**HDAC8 – Histone deacetylase 8, Homo sapiens**

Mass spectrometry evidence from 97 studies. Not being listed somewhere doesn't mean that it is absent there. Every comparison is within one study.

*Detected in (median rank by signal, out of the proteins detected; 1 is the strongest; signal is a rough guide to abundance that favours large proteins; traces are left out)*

  cerebral organoids — no. 2600 of 6800 (3 studies, 2600 to 3000)
  HEK293 Flp-In cells — no. 3100 of 8400 (1 study)
  MDA-MB-231 cells — no. 3800 of 9300 (3 studies, 3700 to 6000)
  iPSC-derived midbrain dopaminergic neurons — no. 3400 of 6800 (2 studies, 3000 to 3800)
  MCF10A cells — no. 3900 of 8300 (2 studies, 1800 to 6000)
  PANC-1 cells — no. 4000 of 8500 (2 studies, 3900 to 4100)
  induced pluripotent stem cells — no. 4100 of 8800 (2 studies, 2200 to 6000)
  breast — no. 3800 of 7300 (1 study)
  Ramos cells — no. 3700 of 6800 (1 study)
  iPSC-derived midbrain progenitor cells — no. 3700 of 6700 (1 study)
  RKO cells — no. 3700 of 6700 (2 studies, 2900 to 4500)
  granulosa cells — no. 3400 of 5700 (1 study)
  HEK293T cells — no. 3900 of 7400 (6 studies, 3500 to 5100)
  U2OS cells — no. 4200 of 8300 (4 studies, 4000 to 5000)
  germinal vesicle oocytes — no. 3700 of 6000 (1 study)
  NCI-H660 cells — no. 4700 of 9500 (1 study)
  medulloblastoma — no. 4100 of 7200 (1 study)
  Jurkat cells — no. 3900 of 6500 (2 studies, 3100 to 4800)
  PC-3 cells — no. 4500 of 8300 (2 studies)
  MM.1S cells — no. 4600 of 8300 (1 study)
  choroid plexus organoids — no. 4000 of 6300 (1 study)
  articular chondrocytes — no. 4400 of 7200 (1 study)
  SH-SY5Y cells — no. 4500 of 7500 (9 studies, middle half 3700 to 4700)
  SUM159PT cells — no. 4200 of 6400 (1 study)
  HMy2.C1R cells — no. 4600 of 7700 (1 study)
  GAMG cells — no. 4300 of 7000 (2 studies, 4200 to 4500)
  MDA-MB-468 cells — no. 4900 of 8800 (2 studies, 4700 to 5100)
  iPSC-derived neurons — no. 4800 of 8200 (2 studies, 4300 to 5200)
  K562 cells — no. 4600 of 7700 (1 study)
  THP-1 cells — no. 4100 of 6000 (1 study)
  HEK293 cells — no. 4700 of 7700 (9 studies, middle half 4000 to 4800)
  PSN1 cells — no. 5000 of 8900 (1 study)
  LNCaP cells — no. 4300 of 6300 (1 study)
  A549 cells — no. 5000 of 8200 (5 studies, 1200 to 6200)
  HepG2 cells — no. 5200 of 8700 (2 studies, 4900 to 5500)
  mobilized peripheral blood CD34+ cells — no. 5100 of 8300 (1 study)
  U-87 MG cells — no. 4800 of 7400 (1 study)
  iPSC-derived neuronal cells — no. 4900 of 7600 (1 study)
  T-REx-293 cells — no. 5300 of 8900 (1 study)
  skin organoid epidermis — no. 4800 of 7100 (1 study)
  U937 cells — no. 4900 of 7300 (1 study)
  SW480 cells — no. 5400 of 8800 (2 studies, 4700 to 6100)
  HCT116 cells — no. 5300 of 8500 (2 studies, 4200 to 6300)
  SW1463 cells — no. 5400 of 8600 (1 study)
  iPSC-derived dopaminergic neurons — no. 5400 of 8800 (1 study)
  lymphoma cell lines — no. 5600 of 9100 (1 study)
  1321N1 cells — no. 6100 of 11000 (1 study)
  MCF7 cells — no. 5400 of 8300 (1 study)
  H1299 cells — no. 5200 of 7500 (2 studies, 5100 to 5300)
  T-ALL cells — no. 5200 of 7500 (1 study)
  MIA PaCa-2 cells — no. 5600 of 8600 (1 study)
  SW620 cells — no. 5400 of 7900 (1 study)
  HAP1 cells — no. 5600 of 8300 (2 studies, 4800 to 6400)
  D283 Med cells — no. 6000 of 9600 (1 study)
  HMC3 cells — no. 5500 of 8200 (1 study)
  prostate cancer cells — no. 6000 of 9600 (1 study)
  lentoid bodies — no. 5800 of 8700 (1 study)
  embryoid bodies — no. 6300 of 9000 (1 study)
  Merkel cell carcinoma xenograft tumor (Homo sapiens with Mus musculus) — no. 7200 of 11000 (1 study)
  Huh7 cells — no. 7300 of 11000 (1 study)
  SK-MEL-28 cells — no. 7500 of 11000 (1 study)
  LS180 cells — no. 7500 of 11000 (1 study)

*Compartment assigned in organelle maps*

  cytosol — U2OS cells, NCI-H2009 cells, HEK293 cells

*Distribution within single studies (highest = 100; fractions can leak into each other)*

  HCC1187 cells 100, HCC1569 cells 77, HCC70 cells 77, BT-549 cells 58, down to LCC2 cells 40
  MDA-MB-157 cells 100, HCC1419 cells 60, CAL-51 cells 60, HCC1143 cells 57, down to MCF7 cells 40
  ALL-PO cells 100, LC4-1 cells 75, Kasumi-10 cells 69, TMD5 cells 69, down to HPB-ALL cells 27
  HEK293T cells 100, U2OS cells 50, HCT116 cells 36, RPE1 cells 26

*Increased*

  gefitinib (48 h) vs untreated, both with control siRNA [human A431 epidermoid carcinoma cells]: 1.3-fold (n=3)
  embryoid body differentiation vs undifferentiated stem cells [embryoid bodies differentiated from human H9 embryonic stem cells vs human H9 embryonic stem cells]: 1.7-fold (n=3)
  embryoid body differentiation vs undifferentiated stem cells [embryoid bodies differentiated from human HS980 embryonic stem cells vs human HS980 embryonic stem cells]: 1.5-fold (n=3)
  COX6B1 knockout vs wild type [human HEK293 cells]: 1.8-fold (n=3)
  ATP5F1B knockout vs wild type [human HEK293 cells]: 1.7-fold (n=3)
  day 2 vs day 0 of neuronal differentiation [H9 human embryonic stem cells differentiating into induced neurons by NGN2 induction]: 1.4-fold (n=2)
  day 4 vs day 0 of neuronal differentiation [H9 human embryonic stem cells differentiating into induced neurons by NGN2 induction]: 1.6-fold (n=2)
  day 6 vs day 0 of neuronal differentiation [H9 human embryonic stem cells differentiating into induced neurons by NGN2 induction]: 2.2-fold (n=2)
  day 8 vs day 0 of neuronal differentiation [H9 human embryonic stem cells differentiating into induced neurons by NGN2 induction]: 2.2-fold (n=2); this study has 2 more such comparisons
  day 7 of neuronal induction vs undifferentiated iPSCs [human iPSC-derived cells carrying doxycycline-inducible NGN2, cultured feeder-free]: 6.2-fold (n=3)
  day 14 of neuronal induction vs undifferentiated iPSCs [human iPSC-derived cells carrying doxycycline-inducible NGN2, cultured feeder-free]: 7-fold (n=3)
  long-term estrogen deprivation vs parental regular medium [human MCF7 breast cancer cells]: 1.6-fold (n=3)
  MPP8 knockout vs non-targeting control [human SK-N-BE2 neuroblastoma cells expressing Cas9]: quantified only in MPP8 knockout (n=3)
  SW620 vs SW480 cells [human SW620 colorectal adenocarcinoma cells vs human SW480 colorectal adenocarcinoma cells]: 1.3-fold (n=3)

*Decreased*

  FAM134A/B/C, TEX264 and CCPG1 quintuple knockout vs wild type [day-12 induced neurons derived from human H9 embryonic stem cells]: 1.3-fold (n=3)
  ATG12 knockout vs wild type [day-12 induced neurons derived from human H9 embryonic stem cells]: 1.3-fold (n=3)
  iPSC 201B7 vs parental dermal fibroblasts [human induced pluripotent stem cells 201B7 vs human dermal fibroblasts HDF1388 in culture]: 2.3-fold (n=3)
  day 3 of neuronal differentiation vs undifferentiated iPSCs [human KOLF2.1J iPSCs differentiated into neurons in culture]: 3-fold (n=5)
  day 7 of neuronal differentiation vs undifferentiated iPSCs [human KOLF2.1J iPSCs differentiated into neurons in culture]: 2.4-fold (n=5)
  day 10 of neuronal differentiation vs undifferentiated iPSCs [human KOLF2.1J iPSCs differentiated into neurons in culture]: 2.4-fold (n=5)
  day 14 of neuronal differentiation vs undifferentiated iPSCs [human KOLF2.1J iPSCs differentiated into neurons in culture]: 3.1-fold (n=5); this study has 2 more such comparisons
  day 13 of differentiation vs day 0 iPSCs [human Ff-I01 iPSCs differentiated into hepatocyte-like cells in 2D culture]: 1.8-fold (n=3)
  day 17 of differentiation vs day 0 iPSCs [human Ff-I01 iPSCs differentiated into hepatocyte-like cells in 2D culture]: 5.9-fold (n=2)
  day 21 of differentiation vs day 0 iPSCs [human Ff-I01 iPSCs differentiated into hepatocyte-like cells in 2D culture]: 2.2-fold (n=3)
  LNCaP prostate cancer cells vs benign RWPE-1 cells, both in MEM [human LNCaP prostate cancer cells vs human RWPE-1 benign prostate epithelial cells]: 2.4-fold (n=3)
  TBXT-inhibiting DARPin D4 vs control DARPin E3_5, both with non-targeting sgRNA [human UM-Chor1 chordoma cells expressing Cas9]: 1.7-fold (n=3)

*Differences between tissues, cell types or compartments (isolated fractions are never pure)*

  nucleus vs cytosol, resting cells [Homo sapiens CD4+ T cells]: 4.3-fold lower (n=3)
  membrane/organelle fraction vs cytosol, resting cells [Homo sapiens CD4+ T cells]: 3-fold lower (n=3)
  nucleus vs cytosol [human neural stem cells]: 1.8-fold lower (n=4)